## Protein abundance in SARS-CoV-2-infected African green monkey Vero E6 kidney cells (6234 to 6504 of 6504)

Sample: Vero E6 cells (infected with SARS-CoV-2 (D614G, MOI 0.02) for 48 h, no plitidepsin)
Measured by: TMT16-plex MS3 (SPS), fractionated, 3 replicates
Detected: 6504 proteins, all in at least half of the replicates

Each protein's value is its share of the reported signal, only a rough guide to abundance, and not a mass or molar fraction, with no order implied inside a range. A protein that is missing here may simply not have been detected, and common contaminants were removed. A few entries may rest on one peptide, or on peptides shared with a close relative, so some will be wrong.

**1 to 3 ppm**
ABCB4 (Phosphatidylcholine translocator ABCB4); ADAMTS9 (A disintegrin and metalloproteinase with thrombospondin motifs 9); ADGRA3 (Adhesion G protein-coupled receptor A3); AFF1 (AF4/FMR2 family member 1); AGPAT4 (1-acyl-sn-glycerol-3-phosphate acyltransferase delta) from Macaca fascicularis; AKR1C1 (Aldo-keto reductase family 1 member C1) from Pongo abelii; ALG6 (Dolichyl pyrophosphate Man9GlcNAc2 alpha-1,3-glucosyltransferase); ARAP2 (Arf-GAP with Rho-GAP domain, ANK repeat and PH domain-containing protein 2); ARB2A (Cotranscriptional regulator ARB2A); ARMCX2 (Armadillo repeat-containing X-linked protein 2); ASF1B (Histone chaperone ASF1B).
ATAD3B (ATPase family AAA domain-containing protein 3B); ATAT1 (Alpha-tubulin N-acetyltransferase 1); ATXN7L3B (Ataxin-7-like protein 3B); BBIP1 (BBSome-interacting protein 1); BICDL1 (BICD family-like cargo adapter 1); BLNK (B-cell linker protein); BRCA2 (Breast cancer type 2 susceptibility protein); BSN (Protein bassoon); BTBD2 (BTB/POZ domain-containing protein 2); BTBD8 (BTB/POZ domain-containing protein 8); C1GALT1C1L (C1GALT1-specific chaperone 1-like protein).
C8orf33 (UPF0488 protein C8orf33); C9orf40 (Uncharacterized protein C9orf40); CALCOCO1 (Calcium-binding and coiled-coil domain-containing protein 1); CARD6 (Caspase recruitment domain-containing protein 6); CCDC174 (Coiled-coil domain-containing protein 174); CCDC28A (Coiled-coil domain-containing protein 28A); CDC37L1 (Hsp90 co-chaperone Cdc37-like 1); CDKN2AIPNL (CDKN2AIP N-terminal-like protein); CEP104 (Centrosomal protein of 104 kDa); CEP20 (Centrosomal protein 20); CHCHD7 (Coiled-coil-helix-coiled-coil-helix domain-containing protein 7) from Macaca fascicularis.
CHST3 (Carbohydrate sulfotransferase 3); CIAO2B (Cytosolic iron-sulfur assembly component 2B); CIC (Protein capicua homolog); CLOCK (Circadian locomoter output cycles protein kaput); CLTRN (Collectrin); CNRIP1 (CB1 cannabinoid receptor-interacting protein 1); CSNK1D (Casein kinase I isoform delta); CXXC5 (CXXC-type zinc finger protein 5); CYB561A3 (Lysosomal membrane ascorbate-dependent ferrireductase CYB561A3); CYB5A (Cytochrome b5); CYHR1 (Cysteine and histidine-rich protein 1).
DEAF1 (Deformed epidermal autoregulatory factor 1 homolog); DMD (Dystrophin); DNAAF19 (Dynein axonemal assembly factor 19); DNPEP (Aspartyl aminopeptidase) from Pongo abelii; DTX2 (Probable E3 ubiquitin-protein ligase DTX2); DVL1 (Segment polarity protein dishevelled homolog DVL-1); ERAP2 (Endoplasmic reticulum aminopeptidase 2) from Pongo abelii; ESCO1 (N-acetyltransferase ESCO1); FAM204A (Protein FAM204A); FAM219B (Protein FAM219B); FBRS (Probable fibrosin-1).
FBXL19 (F-box/LRR-repeat protein 19); FBXO21 (F-box only protein 21); FBXW8 (F-box/WD repeat-containing protein 8); FGFR4 (Fibroblast growth factor receptor 4); FIP1L1 (Pre-mRNA 3'-end-processing factor FIP1); FLVCR1 (Choline/ethanolamine transporter FLVCR1); FOXO1 (Forkhead box protein O1); FOXO3 (Forkhead box protein O3); FUCA1 (Tissue alpha-L-fucosidase); GAA (Lysosomal alpha-glucosidase) from Pongo abelii; GON7 (EKC/KEOPS complex subunit GON7).
GOSR1 (Golgi SNAP receptor complex member 1); GPC6 (Glypican-6); GPRIN3 (G protein-regulated inducer of neurite outgrowth 3); GTF2E1 (General transcription factor IIE subunit 1); HDLBP (Vigilin) from Pongo abelii; HSD17B12 (Very-long-chain 3-oxoacyl-CoA reductase); ICA1L (Islet cell autoantigen 1-like protein); IDS (Iduronate 2-sulfatase); IFIT5 (Interferon-induced protein with tetratricopeptide repeats 5); IFT57 (Intraflagellar transport protein 57 homolog); IKBKE (Inhibitor of nuclear factor kappa-B kinase subunit epsilon).
INAVA (Innate immunity activator protein); ING2 (Inhibitor of growth protein 2); INTS3 (Integrator complex subunit 3) from Pongo abelii; IRF2BPL (Probable E3 ubiquitin-protein ligase IRF2BPL); IRS1 (Insulin receptor substrate 1) from Chlorocebus sabaeus; JAG1 (Protein jagged-1); KIF12 (Kinesin-like protein KIF12); KLHL7 (Kelch-like protein 7); LCORL (Ligand-dependent nuclear receptor corepressor-like protein); LETM2 (LETM1 domain-containing protein LETM2, mitochondrial); LIN9 (Protein lin-9 homolog).
LIX1L (LIX1-like protein); LMBRD2 (G-protein coupled receptor-associated protein LMBRD2); LRRC58 (Leucine-rich repeat-containing protein 58); LTBP4 (Latent-transforming growth factor beta-binding protein 4); LXN (Latexin); MAD2L1BP (MAD2L1-binding protein); MAP3K5 (Mitogen-activated protein kinase kinase kinase 5); MAPKAP1 (Target of rapamycin complex 2 subunit MAPKAP1); MARK4 (MAP/microtubule affinity-regulating kinase 4); MED6 (Mediator of RNA polymerase II transcription subunit 6); MEGF8 (Multiple epidermal growth factor-like domains protein 8).
MEIS2 (Homeobox protein Meis2); METTL5 (rRNA N(6)-adenosine-methyltransferase METTL5); MT1E (Metallothionein-1E); MTERF1 (Transcription termination factor 1, mitochondrial); MTRF1 (Peptide chain release factor 1, mitochondrial); NAV1 (Neuron navigator 1); NCKAP5 (Nck-associated protein 5); NCOA1 (Nuclear receptor coactivator 1); NDEL1 (Nuclear distribution protein nudE-like 1); NFATC1 (Nuclear factor of activated T-cells, cytoplasmic 1); NFIC (Nuclear factor 1 C-type).
NGRN (Neugrin) from Pongo abelii; NHEJ1 (Non-homologous end-joining factor 1); NLGN1 (Neuroligin-1); NQO2 (Ribosyldihydronicotinamide dehydrogenase [quinone]) from Pongo abelii; ORMDL1 (ORM1-like protein 1); PDE4D (3',5'-cyclic-AMP phosphodiesterase 4D); PHACTR2 (Phosphatase and actin regulator 2); PHC1 (Polyhomeotic-like protein 1); PIP5K1C (Phosphatidylinositol 4-phosphate 5-kinase type-1 gamma); PLCB1 (1-phosphatidylinositol 4,5-bisphosphate phosphodiesterase beta-1); PLEKHA3 (Pleckstrin homology domain-containing family A member 3).
PLIN4 (Perilipin-4); PPP1CC (Serine/threonine-protein phosphatase PP1-gamma catalytic subunit); PPP2CB (Serine/threonine-protein phosphatase 2A catalytic subunit beta isoform); PPP4R4 (Serine/threonine-protein phosphatase 4 regulatory subunit 4); PRKCE (Protein kinase C epsilon type); PRMT6 (Protein arginine N-methyltransferase 6); PRNP (Major prion protein) from Chlorocebus sabaeus; PTPRE (Receptor-type tyrosine-protein phosphatase epsilon); R3HDM2 (R3H domain-containing protein 2); RAB3C (Ras-related protein Rab-3C); RBM12 (RNA-binding protein 12) from Macaca mulatta.
RGL3 (Ral guanine nucleotide dissociation stimulator-like 3); RHOF (Rho-related GTP-binding protein RhoF); RIMS2 (Regulating synaptic membrane exocytosis protein 2); RLIM (E3 ubiquitin-protein ligase RLIM); RNASET2 (Ribonuclease T2); RNF13 (E3 ubiquitin-protein ligase RNF13); RNF130 (E3 ubiquitin-protein ligase RNF130); RNF181 (E3 ubiquitin-protein ligase RNF181); RTTN (Rotatin); RUSC1 (AP-4 complex accessory subunit RUSC1); RWDD4 (RWD domain-containing protein 4).
SAV1 (Protein salvador homolog 1); SCD5 (Stearoyl-CoA desaturase 5); SDF4 (45 kDa calcium-binding protein) from Macaca fascicularis; SEPTIN11 (Septin-11); SIAE (Sialate O-acetylesterase); SIGIRR (Single Ig IL-1-related receptor); SIK3 (Serine/threonine-protein kinase SIK3); SKA1 (SKA complex subunit 1); SLC25A25 (Mitochondrial adenyl nucleotide antiporter SLC25A25); SLF2 (SMC5-SMC6 complex localization factor protein 2); SLITRK5 (SLIT and NTRK-like protein 5).
SNX13 (Sorting nexin-13); SPDL1 (Protein Spindly) from Macaca fascicularis; SPPL3 (Signal peptide peptidase-like 3); SRCIN1 (SRC kinase signaling inhibitor 1); SSH1 (Protein phosphatase Slingshot homolog 1); STX1A (Syntaxin-1A) from Pongo abelii; SUOX (Sulfite oxidase, mitochondrial); SYDE1 (Rho GTPase-activating protein SYDE1); SYNGR2 (Synaptogyrin-2); TATDN2 (3'-5' RNA nuclease TATDN2); TCAIM (T-cell activation inhibitor, mitochondrial).
TCEA2 (Transcription elongation factor A protein 2); TCTN2 (Tectonic-2); TGFB2 (Transforming growth factor beta-2 proprotein) from Chlorocebus sabaeus; TMCO6 (Transmembrane and coiled-coil domain-containing protein 6); TMEM109 (Voltage-gated monoatomic cation channel TMEM109); TMEM132A (Transmembrane protein 132A); TMEM185B (Transmembrane protein 185B); TMEM38A (Trimeric intracellular cation channel type A); TMEM51 (Transmembrane protein 51); TMEM94 (Transmembrane protein 94); TNIK (TRAF2 and NCK-interacting protein kinase).
TNKS2 (Poly [ADP-ribose] polymerase tankyrase-2); TOB2 (Protein Tob2); TOGARAM1 (TOG array regulator of axonemal microtubules protein 1); TPST1 (Protein-tyrosine sulfotransferase 1); TRAF3 (TNF receptor-associated factor 3); TRIM44 (Tripartite motif-containing protein 44); TSEN15 (tRNA-splicing endonuclease subunit Sen15); TSPAN2 (Tetraspanin-2); TXNDC11 (Thioredoxin domain-containing protein 11); TYW5 (tRNA wybutosine-synthesizing protein 5); USF1 (Upstream stimulatory factor 1).
VANGL1 (Vang-like protein 1); WASHC5 (WASH complex subunit 5); WDPCP (WD repeat-containing and planar cell polarity effector protein fritz homolog); ZBTB2 (Zinc finger and BTB domain-containing protein 2); ZC3H3 (Zinc finger CCCH domain-containing protein 3); ZC3H6 (Zinc finger CCCH domain-containing protein 6); ZCWPW1 (Zinc finger CW-type PWWP domain protein 1); ZFP37 (Zinc finger protein 37 homolog); ZFP62 (Zinc finger protein 62 homolog); ZFP64 (Zinc finger protein 64); ZNF184 (Zinc finger protein 184).
ZNF358 (Zinc finger protein 358); ZNF446 (Zinc finger protein 446); ZNF579 (Zinc finger protein 579); ZNF614 (Zinc finger protein 614); ZNF664 (Zinc finger protein 664); ZNF771 (Zinc finger protein 771); ZNG1A/ZNG1B/ZNG1F/… (Zinc-regulated GTPase metalloprotein activator 1A); ZSCAN2 (Zinc finger and SCAN domain-containing protein 2).

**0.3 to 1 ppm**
ACAP3 (Arf-GAP with coiled-coil, ANK repeat and PH domain-containing protein 3); ACBD5 (Acyl-CoA-binding domain-containing protein 5) from Pongo abelii; ACVR2A (Activin receptor type-2A); ANKRD26 (Ankyrin repeat domain-containing protein 26); BNIP3 (BCL2/adenovirus E1B 19 kDa protein-interacting protein 3); CASP8AP2 (CASP8-associated protein 2); CASZ1 (Zinc finger protein castor homolog 1); CCDC117 (Coiled-coil domain-containing protein 117); CLN6 (Ceroid-lipofuscinosis neuronal protein 6); DPF3 (Zinc finger protein DPF3); F2RL1 (Proteinase-activated receptor 2); FAM210B (Protein FAM210B, mitochondrial); GAB2 (GRB2-associated-binding protein 2); GON4L (GON-4-like protein); INVS (Inversin); JAK3 (Tyrosine-protein kinase JAK3); KATNA1 (Katanin p60 ATPase-containing subunit A1); KLHDC2 (Kelch domain-containing protein 2); KMT5B (Histone-lysine N-methyltransferase KMT5B); LGALS9 (Galectin-9); LGALS9C/LGALS9B (Galectin-9C).
LRRC45 (Leucine-rich repeat-containing protein 45); LZTS3 (Leucine zipper putative tumor suppressor 3); MAP3K3 (Mitogen-activated protein kinase kinase kinase 3); MAST1 (Microtubule-associated serine/threonine-protein kinase 1); MED13L (Mediator of RNA polymerase II transcription subunit 13-like); MIB2 (E3 ubiquitin-protein ligase MIB2); MSL3 (MSL complex subunit 3); NANOS1 (Nanos homolog 1); NR3C1 (Glucocorticoid receptor); NRG1 (Pro-neuregulin-1, membrane-bound isoform); PEX26 (Peroxisome assembly protein 26) from Macaca fascicularis; PFKFB4 (6-phosphofructo-2-kinase/fructose-2,6-bisphosphatase 4); PKN3 (Serine/threonine-protein kinase N3); PLA2G6 (85/88 kDa calcium-independent phospholipase A2); PSEN2 (Presenilin-2); RALGPS1 (Ras-specific guanine nucleotide-releasing factor RalGPS1); RFX7 (DNA-binding protein RFX7); RMND5B (E3 ubiquitin-protein transferase RMND5B); SHTN1 (Shootin-1) from Pongo abelii; SLC39A1 (Zinc transporter ZIP1); SLC39A11 (Zinc transporter ZIP11).
SPOCK3 (Testican-3) from Pongo abelii; TMEM143 (Transmembrane protein 143); TMEM245 (Transmembrane protein 245); TMEM50A (Transmembrane protein 50A); TRIM37 (E3 ubiquitin-protein ligase TRIM37); TRMT61B (tRNA (adenine(58)-N(1))-methyltransferase, mitochondrial); TSPYL1 (Testis-specific Y-encoded-like protein 1); TTC21A (Tetratricopeptide repeat protein 21A); UBN1 (Ubinuclein-1); UNKL (Putative E3 ubiquitin-protein ligase UNKL); UQCRH/UQCRHL (Cytochrome b-c1 complex subunit 6, mitochondrial); UXT (Protein UXT); WNK2 (Serine/threonine-protein kinase WNK2); ZBTB4 (Zinc finger and BTB domain-containing protein 4); ZC3H12C (Probable ribonuclease ZC3H12C); ZDHHC18 (Palmitoyltransferase ZDHHC18); ZMAT3 (Zinc finger matrin-type protein 3); ZNHIT1 (Zinc finger HIT domain-containing protein 1).

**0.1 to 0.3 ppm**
ANKRD27 (Ankyrin repeat domain-containing protein 27); NOP56 (Nucleolar protein 56); TBC1D16 (TBC1 domain family member 16); TK2 (Thymidine kinase 2, mitochondrial) from Macaca fascicularis; UBXN8 (UBX domain-containing protein 8).